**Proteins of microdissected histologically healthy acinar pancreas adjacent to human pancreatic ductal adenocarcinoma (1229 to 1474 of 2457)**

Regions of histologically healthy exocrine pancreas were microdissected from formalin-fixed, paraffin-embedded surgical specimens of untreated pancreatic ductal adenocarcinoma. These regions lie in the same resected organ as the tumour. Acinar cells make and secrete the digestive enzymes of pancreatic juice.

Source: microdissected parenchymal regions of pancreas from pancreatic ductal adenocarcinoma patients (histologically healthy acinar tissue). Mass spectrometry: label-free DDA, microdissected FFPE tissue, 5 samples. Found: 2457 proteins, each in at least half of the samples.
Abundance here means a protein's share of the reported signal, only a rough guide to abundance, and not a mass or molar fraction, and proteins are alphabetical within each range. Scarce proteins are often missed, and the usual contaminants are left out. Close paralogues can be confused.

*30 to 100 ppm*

| gene | protein |
| --- | --- |
| A1BG | Alpha-1B-glycoprotein |
| A2ML1 | Alpha-2-macroglobulin-like protein 1 |
| ABHD11 | sn-1-specific diacylglycerol lipase ABHD11 |
| ACAD9 | Complex I assembly factor ACAD9, mitochondrial |
| ACADSB | Short/branched chain specific acyl-CoA dehydrogenase, mitochondrial |
| ACBD3 | Golgi resident protein GCP60 |
| ACIN1 | Apoptotic chromatin condensation inducer in the nucleus |
| ACP1 | Low molecular weight phosphotyrosine protein phosphatase |
| ACP2 | Lysosomal acid phosphatase |
| ACTR1A | Alpha-centractin |
| ADAR | Double-stranded RNA-specific adenosine deaminase |
| ADSL | Adenylosuccinate lyase |
| AIMP1 | Aminoacyl tRNA synthase complex-interacting multifunctional protein 1 |
| AK3 | GTP:AMP phosphotransferase AK3, mitochondrial |
| AKAP12 | A-kinase anchor protein 12 |
| AP2A2 | AP-2 complex subunit alpha-2 |
| AP2B1 | AP-2 complex subunit beta |
| AP2S1 | AP-2 complex subunit sigma |
| API5 | Apoptosis inhibitor 5 |
| APOL2 | Apolipoprotein L2 |
| APPL1 | DCC-interacting protein 13-alpha |
| ARFGAP3 | ADP-ribosylation factor GTPase-activating protein 3 |
| ARL1 | ADP-ribosylation factor-like protein 1 |
| ASPN | Asporin |
| ATP5ME | ATP synthase F(0) complex subunit e, mitochondrial |
| ATP5MG | ATP synthase F(0) complex subunit g, mitochondrial |
| ATP6V1H | V-type proton ATPase subunit H |
| BCAT1 | Branched-chain-amino-acid aminotransferase, cytosolic |
| BCL2L2 | Bcl-2-like protein 2 |
| BCLAF1 | Bcl-2-associated transcription factor 1 |
| BDH2 | Dehydrogenase/reductase SDR family member 6 |
| BLVRA | Biliverdin reductase A |
| BUB3 | Mitotic checkpoint protein BUB3 |
| CAMP | Cathelicidin antimicrobial peptide |
| CAPRIN1 | Caprin-1 |
| CARS1 | Cysteine--tRNA ligase, cytoplasmic |
| CCDC124 | Coiled-coil domain-containing protein 124 |
| CD151 | CD151 antigen |
| CD9 | CD9 antigen |
| CFH | Complement factor H |
| CHMP6 | Charged multivesicular body protein 6 |
| CLINT1 | Clathrin interactor 1 |
| CNN1 | Calponin-1 |
| CNPY2 | Protein canopy homolog 2 |
| COL15A1 | Collagen alpha-1(XV) chain |
| COL5A2 | Collagen alpha-2(V) chain |
| COLGALT1 | Procollagen galactosyltransferase 1 |
| COPS4 | COP9 signalosome complex subunit 4 |
| COPZ1 | Coatomer subunit zeta-1 |
| CRABP2 | Cellular retinoic acid-binding protein 2 |
| CRYL1 | Lambda-crystallin homolog |
| CSDE1 | Cold shock domain-containing protein E1 |
| CST6 | Cystatin-M |
| CTSA | Lysosomal protective protein |
| CTSB | Cathepsin B |
| CTSS | Cathepsin S |
| CYGB | Cytoglobin |
| DAP | Death-associated protein 1 |
| DAZAP1 | DAZ-associated protein 1 |
| DBNL | Drebrin-like protein |
| DDX46 | Probable ATP-dependent RNA helicase DDX46 |
| DDX6 | Probable ATP-dependent RNA helicase DDX6 |
| DHRS4 | Dehydrogenase/reductase SDR family member 4 |
| DKC1 | H/ACA ribonucleoprotein complex subunit DKC1 |
| DNAJC8 | DnaJ homolog subfamily C member 8 |
| DNPH1 | 5-hydroxymethyl-dUMP N-hydrolase |
| DYNC1LI1 | Cytoplasmic dynein 1 light intermediate chain 1 |
| DYNC1LI2 | Cytoplasmic dynein 1 light intermediate chain 2 |
| ECI2 | Enoyl-CoA delta isomerase 2 |
| EFTUD2 | 116 kDa U5 small nuclear ribonucleoprotein component |
| EIF2AK2 | Interferon-induced, double-stranded RNA-activated protein kinase |
| EIF4E | Eukaryotic translation initiation factor 4E |
| EIF4G2 | Eukaryotic translation initiation factor 4 gamma 2 |
| EIF6 | Eukaryotic translation initiation factor 6 |
| ELAPOR1 | Endosome/lysosome-associated apoptosis and autophagy regulator 1 |
| EMC2 | ER membrane protein complex subunit 2 |
| EMILIN2 | EMILIN-2 |
| EPB41L1 | Band 4.1-like protein 1 |
| EPS15L1 | Epidermal growth factor receptor substrate 15-like 1 |
| ERAP1 | Endoplasmic reticulum aminopeptidase 1 |
| ETFDH | Electron transfer flavoprotein-ubiquinone oxidoreductase, mitochondrial |
| ETHE1 | Persulfide dioxygenase ETHE1, mitochondrial |
| FAM120A | Constitutive coactivator of PPAR-gamma-like protein 1 |
| FDPS | Farnesyl pyrophosphate synthase |
| FHL1 | Four and a half LIM domains protein 1 |
| FKBP10 | Peptidyl-prolyl cis-trans isomerase FKBP10 |
| FKBP1A | Peptidyl-prolyl cis-trans isomerase FKBP1A |
| FKBP2 | Peptidyl-prolyl cis-trans isomerase FKBP2 |
| FXR1 | RNA-binding protein FXR1 |
| GBE1 | 1,4-alpha-glucan-branching enzyme |
| GBP1 | Guanylate-binding protein 1 |
| GET3 | ATPase GET3 |
| GNMT | Glycine N-methyltransferase |
| GOLPH3 | Golgi phosphoprotein 3 |
| GPHN | Gephyrin |
| GSTT1 | Glutathione S-transferase theta-1 |
| GUSB | Beta-glucuronidase |
| H2AC6 | Histone H2A type 1-C |
| H6PD | GDH/6PGL endoplasmic bifunctional protein |
| HBS1L | HBS1-like protein |
| HEXA | Beta-hexosaminidase subunit alpha |
| HIBADH | 3-hydroxyisobutyrate dehydrogenase, mitochondrial |
| HLA-DQB1 | HLA class II histocompatibility antigen, DQ beta 1 chain |
| HNRNPDL | Heterogeneous nuclear ribonucleoprotein D-like |
| HNRNPH1 | Heterogeneous nuclear ribonucleoprotein H |
| IDE | Insulin-degrading enzyme |
| IGFBP7 | Insulin-like growth factor-binding protein 7 |
| IGHG4 | Immunoglobulin heavy constant gamma 4 |
| IGKV3-20 | Immunoglobulin kappa variable 3-20 |
| IPO5 | Importin-5 |
| ITGA1 | Integrin alpha-1 |
| ITGB5 | Integrin beta-5 |
| KCTD14 | BTB/POZ domain-containing protein KCTD14 |
| LACTB | Serine beta-lactamase-like protein LACTB, mitochondrial |
| LAMC2 | Laminin subunit gamma-2 |
| LAMC3 | Laminin subunit gamma-3 |
| LEMD2 | LEM domain-containing protein 2 |
| LETM1 | Mitochondrial proton/calcium exchanger protein |
| LSM6 | U6 snRNA-associated Sm-like protein LSm6 |
| LSP1 | Lymphocyte-specific protein 1 |
| LXN | Latexin |
| LYPLAL1 | Lysophospholipase-like protein 1 |
| MCTS1 | Malignant T-cell-amplified sequence 1 |
| ME2 | NAD-dependent malic enzyme, mitochondrial |
| MIA2 | Melanoma inhibitory activity protein 2 |
| MMUT | Methylmalonyl-CoA mutase, mitochondrial |
| MNDA | Myeloid cell nuclear differentiation antigen |
| MYDGF | Myeloid-derived growth factor |
| MYO6 | Unconventional myosin-VI |
| NADK2 | NAD kinase 2, mitochondrial |
| NCKAP1 | Nck-associated protein 1 |
| NCSTN | Nicastrin |
| NDUFA10 | NADH dehydrogenase [ubiquinone] 1 alpha subcomplex subunit 10, mitochondrial |
| NDUFB10 | NADH dehydrogenase [ubiquinone] 1 beta subcomplex subunit 10 |
| NDUFB11 | NADH dehydrogenase [ubiquinone] 1 beta subcomplex subunit 11, mitochondrial |
| NDUFS5 | NADH dehydrogenase [ubiquinone] iron-sulfur protein 5 |
| NDUFS8 | NADH dehydrogenase [ubiquinone] iron-sulfur protein 8, mitochondrial |
| NDUFV2 | NADH dehydrogenase [ubiquinone] flavoprotein 2, mitochondrial |
| NHERF1 | Na(+)/H(+) exchange regulatory cofactor NHE-RF1 |
| NIPSNAP3A | Protein NipSnap homolog 3A |
| NME3 | Nucleoside diphosphate kinase 3 |
| NOLC1 | Nucleolar and coiled-body phosphoprotein 1 |
| NUDT5 | ADP-sugar pyrophosphatase |
| OPA1 | Dynamin-like GTPase OPA1, mitochondrial |
| ORM1 | Alpha-1-acid glycoprotein 1 |
| PAICS | Bifunctional phosphoribosylaminoimidazole carboxylase/phosphoribosylaminoimidazole succinocarboxamide synthetase |
| PAPSS2 | Bifunctional 3'-phosphoadenosine 5'-phosphosulfate synthase 2 |
| PCNA | Proliferating cell nuclear antigen |
| PCSK1N | ProSAAS |
| PDIA5 | Protein disulfide-isomerase A5 |
| PDLIM7 | PDZ and LIM domain protein 7 |
| PDXDC1 | Pyridoxal-dependent decarboxylase domain-containing protein 1 |
| PFN2 | Profilin-2 |
| PITPNB | Phosphatidylinositol transfer protein beta isoform |
| PITRM1 | Presequence protease, mitochondrial |
| PKP3 | Plakophilin-3 |
| PLG | Plasminogen |
| PLOD3 | Multifunctional procollagen lysine hydroxylase and glycosyltransferase LH3 |
| PLTP | Phospholipid transfer protein |
| PMM2 | Phosphomannomutase 2 |
| PMVK | Phosphomevalonate kinase |
| PNPO | Pyridoxine-5'-phosphate oxidase |
| PPP1R12A | Protein phosphatase 1 regulatory subunit 12A |
| PPP1R18 | Phostensin |
| PPP2CB | Serine/threonine-protein phosphatase 2A catalytic subunit beta isoform |
| PPP3CA | Protein phosphatase 3 catalytic subunit alpha |
| PREP | Prolyl endopeptidase |
| PRKAG1 | 5'-AMP-activated protein kinase subunit gamma-1 |
| PRKAR1A | cAMP-dependent protein kinase type I-alpha regulatory subunit |
| PRMT1 | Protein arginine N-methyltransferase 1 |
| PRMT5 | Protein arginine N-methyltransferase 5 |
| PSMC1 | 26S proteasome regulatory subunit 4 |
| PSMD11 | 26S proteasome non-ATPase regulatory subunit 11 |
| PSMD5 | 26S proteasome non-ATPase regulatory subunit 5 |
| PSMD7 | 26S proteasome non-ATPase regulatory subunit 7 |
| PTGES2 | Prostaglandin E synthase 2 |
| PTMA | Prothymosin alpha |
| PTPN6 | Tyrosine-protein phosphatase non-receptor type 6 |
| RAB25 | Ras-related protein Rab-25 |
| RAB3D | Ras-related protein Rab-3D |
| RAB5B | Ras-related protein Rab-5B |
| RANBP1 | Ran-specific GTPase-activating protein |
| RBM39 | RNA-binding protein 39 |
| RBM8A | RNA-binding protein 8A |
| RDH11 | Retinol dehydrogenase 11 |
| RDX | Radixin |
| RO60 | RNA-binding protein RO60 |
| RPL22L1 | Ribosomal protein eL22-like |
| RPL37A | Large ribosomal subunit protein eL43 |
| RPS27L | Ribosomal protein eS27-like |
| SAMM50 | Sorting and assembly machinery component 50 homolog |
| SAP18 | Histone deacetylase complex subunit SAP18 |
| SAR1A | Small COPII coat GTPase SAR1A |
| SAR1B | Small COPII coat GTPase SAR1B |
| SART3 | Spliceosome associated factor 3, U4/U6 recycling protein |
| SBDS | Ribosome maturation protein SBDS |
| SCAMP3 | Secretory carrier-associated membrane protein 3 |
| SCP2 | Sterol carrier protein 2 |
| SEC11A | Signal peptidase complex catalytic subunit SEC11A |
| SEC16A | Protein transport protein Sec16A |
| SERPINB7 | Serpin B7 |
| SERPINB9 | Serpin B9 |
| SERPIND1 | Heparin cofactor 2 |
| SF1 | Splicing factor 1 |
| SF3A3 | Splicing factor 3A subunit 3 |
| SHTN1 | Shootin-1 |
| SKP1 | S-phase kinase-associated protein 1 |
| SLC25A1 | Tricarboxylate transport protein, mitochondrial |
| SLC25A11 | Mitochondrial 2-oxoglutarate/malate carrier protein |
| SLC25A20 | Mitochondrial carnitine/acylcarnitine carrier protein |
| SLC25A4 | ADP/ATP translocase 1 |
| SLC25A6 | ADP/ATP translocase 3 |
| SMPDL3B | Acid sphingomyelinase-like phosphodiesterase 3b |
| SNRPB2 | U2 small nuclear ribonucleoprotein B'' |
| SNU13 | NHP2-like protein 1 |
| SNX12 | Sorting nexin-12 |
| SORBS1 | Sorbin and SH3 domain-containing protein 1 |
| SRC | Proto-oncogene tyrosine-protein kinase Src |
| SRRT | Serrate RNA effector molecule homolog |
| SRSF9 | Serine/arginine-rich splicing factor 9 |
| STX12 | Syntaxin-12 |
| SURF4 | Surfeit locus protein 4 |
| SVIL | Supervillin |
| SYNGR2 | Synaptogyrin-2 |
| TES | Testin |
| THY1 | Thy-1 membrane glycoprotein |
| TINAGL1 | Tubulointerstitial nephritis antigen-like |
| TM9SF4 | Transmembrane 9 superfamily member 4 |
| TMPO | Lamina-associated polypeptide 2, isoforms beta/gamma |
| TNXB | Tenascin-X |
| TOMM70 | Mitochondrial import receptor subunit TOM70 |
| TPPP3 | Tubulin polymerization-promoting protein family member 3 |
| TUBB2A | Tubulin beta-2A chain |
| TUBB6 | Tubulin beta-6 chain |
| TWF2 | Twinfilin-2 |
| TXNDC17 | Thioredoxin domain-containing protein 17 |
| UBA2 | SUMO-activating enzyme subunit 2 |
| UBE2I | SUMO-conjugating enzyme UBC9 |
| UBE2M | NEDD8-conjugating enzyme Ubc12 |
| UBTF | Nucleolar transcription factor 1 |
| UFL1 | E3 UFM1-protein ligase 1 |
| UQCRQ | Cytochrome b-c1 complex subunit 8 |
| VAPA | Vesicle-associated membrane protein-associated protein A |
| VAPB | Vesicle-associated membrane protein-associated protein B/C |
| VPS26A | Vacuolar protein sorting-associated protein 26A |
| XRN2 | 5'-3' exoribonuclease 2 |